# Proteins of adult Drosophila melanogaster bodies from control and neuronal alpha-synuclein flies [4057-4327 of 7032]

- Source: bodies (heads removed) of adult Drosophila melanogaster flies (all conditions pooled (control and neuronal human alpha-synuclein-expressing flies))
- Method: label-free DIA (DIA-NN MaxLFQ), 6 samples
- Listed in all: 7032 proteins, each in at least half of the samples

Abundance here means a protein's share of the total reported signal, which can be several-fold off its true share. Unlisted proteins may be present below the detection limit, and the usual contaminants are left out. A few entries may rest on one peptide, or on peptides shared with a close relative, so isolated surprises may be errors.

gene,protein,share (ppm)
Acsf3,Acyl-CoA synthetase family member 3,12
Dmel\CG4806,LD27920p,12
Dmel\CG13659,IP11858p,12
EG:EG0003.8,Lysozyme,12
park,E3 ubiquitin-protein ligase parkin,12
egl,"Egalitarian, isoform B",12
sqa,"Spaghetti-squash activator, isoform C",12
LP06294.5prime,LP17136p,12
orb2,Translational regulator orb2,12
CG17141,Mitochondrial ribosome-associated GTPase 1,12
btz,Protein CASC3,12
cry,Cryptochrome-1,12
Noa36,Zinc finger protein 330 homolog,12
Dmel\CG3841,Carboxylic ester hydrolase,12
CG12258,LD33178p,12
BcDNA:AT19071,AT19071p,12
BcDNA:LD22339,5'-deoxynucleotidase HDDC2,12
IleRS-m,Isoleucyl-tRNA synthetase,12
Vps28,Vacuolar protein sorting-associated protein 28 homolog,12
Dmel\CG1227,non-specific serine/threonine protein kinase,12
Dmel\CG15814,FI05221p,12
Septin1,Septin-1,12
dsh,Segment polarity protein dishevelled,12
Patr-1,"Protein associated with topo II related-1, isoform A",12
Ptpmeg2,Tyrosine-protein phosphatase non-receptor type 9,12
Hcs,"Holocarboxylase synthetase, isoform C",12
pod1,Coronin,12
Dmel\CG8372,LP11186p,12
Nop17l,Protein kintoun,12
Rab3-GAP,Rab3 GTPase-activating protein non-catalytic subunit,12
Dmel\CG3982,Uncharacterized protein,12
Dmel\CG4186,Coiled-coil-helix-coiled-coil-helix domain-containing protein 7,12
Bin1,Histone deacetylase complex subunit SAP18,12
CG18508,UPF0729 protein CG18508,12
CG2077,GH05933p,12
Dmel\CG15635,Basic proline-rich protein-like,12
NP_649372,"Uncharacterized protein, isoform A",12
Ns4,Guanine nucleotide-binding protein-like 1,12
ClC-b,Chloride channel protein,12
Bet1,"Blocked early in transport 1, isoform A",12
Dmel\CG5267,TIL domain-containing protein,12
Dmel\CG11095,LP09908p,12
Dmel\CG3500,Protein TEX261,12
Cpr49Ac,"Cuticular protein 49Ac, isoform C",12
Dmel\CG34220,Chitin-binding type-2 domain-containing protein,12
28557659,CG5565 protein,12
sn,Protein singed,12
Dmel\CG13870,FI08001p,12
CG6108,"Uncharacterized protein, isoform O",12
unc-104,Kinesin-like protein unc-104,12
mst101(2),Uncharacterized protein,12
Gpdh2,Glycerol-3-phosphate dehydrogenase,12
U2af38,Splicing factor U2af 38 kDa subunit,12
Alas,5-aminolevulinate synthase,12
Jhbp1,Juvenile hormone binding protein 1,12
ctrip,E3 ubiquitin-protein ligase TRIP12,12
Vps45,Vacuolar protein sorting-associated protein 45,12
Nup107,Nuclear pore complex protein Nup107,12
sbr,Nuclear RNA export factor 1,12
gro,Protein groucho,12
kermit,GH21964p,12
Girdin,"Girdin, isoform A",12
Dmel\CG5447,Ras modification protein ERF4,12
APP-BP1,Nedd8-activating enzyme E1 regulatory subunit,12
NO66,Bifunctional lysine-specific demethylase and histidyl-hydroxylase NO66,12
Dmel\CG14857,MFS domain-containing protein,12
anon2A5,RE28913p,12
Dmel\CG13010,GEO11551p1,12
Khc-73,"Kinesin heavy chain 73, isoform E",12
Dmel\CG9519,GH23626p,12
twit,UPAR/Ly6 domain-containing protein twit,12
Lerp,"Lysosomal enzyme receptor protein, isoform E",12
Mtr4,RNA helicase,12
Atg13,Autophagy-related protein 13 homolog,12
BG:DS00941.15,Uncharacterized protein,12
Ced-12,Ced-12,12
CG5641,Interleukin enhancer-binding factor 2 homolog,12
Mob3,MOB kinase activator-like 3,12
CG5822,LP22840p,12
CG14318,"Uncharacterized protein, isoform C",12
Q9VXA9,RE04047p,12
senju,UDP-galactose transporter senju,12
Dmel\CG42682,Seminal fluid protein,12
Hpr1,Hpr1,12
CG42845,"Uncharacterized protein, isoform A",12
g,AP-3 complex subunit delta,12
Timmdc1,"Complex I assembly factor TIMMDC1, mitochondrial",12
Spn31A,MIP05602p,12
Dmel\CG17249,LD14179p,12
sphinx2,"Sphinx2, isoform B",12
Polr1C,DNA-directed RNA polymerases I and III subunit RPAC1,12
Phk-3,GEO07322p1,12
moody,G-protein coupled receptor moody,12
Nup133,Nuclear pore complex protein Nup133,12
Prp31,Pre-mRNA-processing factor 31,12
Dmel\CG10300,CRAL-TRIO domain-containing protein,12
Cadps,Calcium-dependent secretion activator,12
Dmel\CG8545,LD11307p,12
didum,"Dilute class unconventional myosin, isoform C",12
kuk,"Kugelkern, isoform A",12
jus,GH08757p,12
SP193,EG:BACR7A4.3 protein,12
Dmel\CG8519,small monomeric GTPase,12
betaggt-I,Geranylgeranyl transferase type I subunit beta,12
Gos28,Golgi SNAP receptor complex member 1,12
Vps37B,LD45836p,12
CG17931,Putative SERF-like protein,12
Dmel\CG4822,FI05267p,12
Rbf2,RE32990p,12
mlt,GH13040p,12
Rtnl2,Reticulon-like protein,12
CG31035,WD repeat-containing protein 44,12
Pi4KIIalpha,Phosphatidylinositol 4-kinase type 2,12
Dmel\CG31077,Chitin-binding type-2 domain-containing protein,12
Gasp,"Gasp, isoform A",12
BcDNA:RH37844,RH37844p,12
Pal1,Peptidyl-alpha-hydroxyglycine alpha-amidating lyase 1,12
SmF,Small nuclear ribonucleoprotein F,12
CT27394,GEO08256p1,12
CG15359,GH27779p,12
cpt,,12
Jon25Bi,Jonah 25Bi,12
qkr58E-1,GH05812p,12
MED27,Mediator of RNA polymerase II transcription subunit 27,12
ltl,FI03225p,12
clt,Cricklet,12
Patj,Patj homolog,12
Bap55,Brahma associated protein 55kD,12
Cyp6v1,Probable cytochrome P450 6v1,12
rudhira,Breast carcinoma-amplified sequence 3 homolog,12
Dmel\CG3436,U5 small nuclear ribonucleoprotein 40 kDa protein,12
Dmel\CG43703,BPTI/Kunitz inhibitor domain-containing protein,12
St3,"Sulfotransferase 3, isoform C",11
SmydA-8,"SET domain-containing protein SmydA-8, isoform A",11
Cyp6a9,Cytochrome P450 6a9,11
dUTPase,Deoxyuridine 5'-triphosphate nucleotidohydrolase,11
NEST:bs08h12,Uncharacterized protein,11
CG31722-B,MIP04751p,11
dtr,Dynein axonemal assembly factor 1 homolog,11
CG15607,"Uncharacterized protein, isoform C",11
CG9286,Protein BCCIP homolog,11
Dmel\CG14282,IP09474p,11
Sf3b2,LD45152p,11
PIG-T,Phosphatidylinositol glycan anchor biosynthesis class T,11
Dmel\CG7702,LP06937p,11
Cog6,Conserved oligomeric Golgi complex subunit 6,11
RfC4,Replication factor C subunit 2,11
Cog3,Conserved oligomeric Golgi complex subunit 3,11
Jon65Aiii,GH01508p,11
anon-WO0172774.118,LD21662p,11
CG4953,Probable trafficking protein particle complex subunit 13 homolog,11
Rbp4,RNA-binding protein 4,11
Dmel\CG31637,LD35051p,11
Dmel\CG7889,FI07229p,11
Prosalpha6T,Proteasome subunit alpha type,11
Dmel\CG10898,LD28119p,11
Mlf,Myeloid leukemia factor,11
DmelCpr66Ca,MIP24917p,11
Heatr1,HEAT repeat-containing protein 1 homolog,11
CG7489,TIL domain-containing protein,11
Mics1,MIP04261p,11
CG15774,FI04818p,11
CtsL3,cathepsin L,11
Wdr81,GH12955p,11
Dmel\CG34117,Protein FMC1 homolog,11
Invadolysin,Leishmanolysin-like peptidase,11
PCID2,PCI domain-containing protein 2 homolog,11
Kaz,E3 ubiquitin-protein transferase MAEA,11
Nup160,Nuclear pore complex protein Nup160 homolog,11
PGRP-SC2,Peptidoglycan-recognition protein SC2,11
Pi4KIIIalpha,"Phosphatidylinositol 4-kinase III alpha, isoform D",11
CT34848,"Uncharacterized protein, isoform A",11
Brat1,Integrator complex assembly factor Brat1,11
MICU3,"Mitochondrial calcium uptake 3, isoform D",11
Dmel\CG1946,Acyltransferase,11
Mia40,GEO12235p1,11
ND-51L2,"NADH dehydrogenase (Ubiquinone) 51 kDa subunit-like 2, isoform A",11
mRpS2,Mitochondrial ribosomal protein S2,11
Sfp77F,GEO11793p1,11
Not3,"CCR4-NOT transcription complex subunit 3, isoform A",11
CG3631,Glycosaminoglycan xylosylkinase homolog,11
Syx5,Syntaxin-5,11
CheA75a,Chemosensory protein A 75a,11
Naa40,N-alpha-acetyltransferase 40,11
ste14,Protein-S-isoprenylcysteine O-methyltransferase,11
Dmel\CG8840,IP07372p,11
orion,LD24308p,11
Dmel\CG10333,RNA helicase,11
Trc8,Protein TRC8 homolog,11
Acp63F,Accessory gland protein Acp63F,11
Graf,Rho GTPase-activating protein Graf,11
ORE-8,GH20226p,11
Noc1,Nucleolar complex protein 1,11
Rrp42,Ribosomal RNA-processing protein 42,11
Epg5,Ectopic P granules protein 5 homolog,11
Vamp7,Vesicle-associated membrane protein 7,11
Mob2,MOB kinase activator-like 2,11
Syx13,LD27581p,11
Dmel\CG12974,RE38102p,11
Dmel\CG15155,"Uncharacterized protein, isoform A",11
raw,"Raw, isoform A",11
EndoU,Uridylate-specific endoribonuclease EndoU,11
Dmel\CG13325,GH20325p,11
Dmel\CG34299,"Uncharacterized protein, isoform A",11
Dmel\CG15152,GEO12076p1,11
Dmel\CG7460,"Uncharacterized protein, isoform B",11
p18,Late endosomal/lysosomal adaptor and MAPK and MTOR activator 1,11
Decay,AT03047p,11
Dmel\CG5116,FI04601p,11
Dmel\CG2201,RE24176p,11
Dmel\CG15136,IP06931p,11
ProRS-m,Prolyl-tRNA synthetase,11
RtcB,RNA-splicing ligase RtcB homolog,11
Dmel\CG3662,Integral membrane protein 2,11
pea,ATP-dependent RNA helicase DHX8,11
Had2,Beta hydroxy acid dehydrogenase 2,11
Dmel\CG12883,IP04131p,11
Vps15,"Vacuolar protein sorting 15, isoform A",11
PNUTS,"Phosphatase 1 nuclear targeting subunit, isoform D",11
RPA3,GEO08380p1,11
Dmel\CG8379,LD33793p,11
Dmel\CG13991,Uncharacterized protein,11
Gbp3,GEO08278p1,11
CG31879,LD45607p,11
SF1,Branchpoint-bridging protein,11
Takl2,Mitogen-activated protein kinase kinase kinase,11
Dmel\CG11018,GH07940p,11
anon-WO0140519.201,LD40944p,11
Dmel\CG42307,GH15104p1,11
Rbsn-5,LD29542p,11
Sil1,Nucleotide exchange factor Sil1,11
Mi-2,Chromodomain-helicase-DNA-binding protein Mi-2 homolog,11
Dmel\CG4174,"Uncharacterized protein, isoform D",11
Tsp39D,Tetraspanin,11
rdgB,Protein retinal degeneration B,11
Dmel\CG5913,Protein FAM98B,11
l(3)neo43,"Cytochrome c oxidase assembly protein COX16 homolog, mitochondrial",11
Sgip1,AT02057p,11
Bet5,Trafficking protein particle complex subunit,11
wkd,TBC1 domain family member whacked,11
RfC3,Replication factor C subunit 3,11
anox,Acyl-CoA-binding domain-containing protein 6,11
sowah,"Sosondowah, isoform G",11
Sou,GH10162p,11
Dmel\CG11249,Uncharacterized protein,11
CG31530-RA,MIP13952p,11
Syx18,Syntaxin-18,11
JMJD6,Bifunctional arginine demethylase and lysyl-hydroxylase JMJD6,11
CG7341-RB,Reticulon-like protein,11
i207,FI20216p1,11
Gpo3,Glycerol-3-phosphate dehydrogenase,11
Cdk9,Cyclin-dependent kinase 9,11
chk,"Chaski, isoform A",11
srp,Box A-binding factor,11
bez,GH19047p,11
CG17528,Serine/threonine-protein kinase CG17528,11
lincRNA.337,"Uncharacterized protein, isoform D",11
Ype,Protein yippee,11
CAH5,Carbonic anhydrase,11
Mettl1,tRNA (guanine-N(7)-)-methyltransferase,11
CG14621,Solute carrier family 35 member E1 homolog,11
Dmel\CG4988,Aldose 1-epimerase,11
CG32486,Zinc finger TRAF-type-containing protein 1 homolog,11
HmgD,High mobility group protein D,11
Mical,[F-actin]-monooxygenase Mical,11
Dmel\CG10317,IP09407p,11
Pop2,Poly(A)-specific ribonuclease,11
PGS1,CDP-diacylglycerol--glycerol-3-phosphate 3-phosphatidyltransferase,11
hiro,Retinoid-inducible serine carboxypeptidase,11
Ctr1B,Copper transporter,11
jdp,J domain-containing protein,11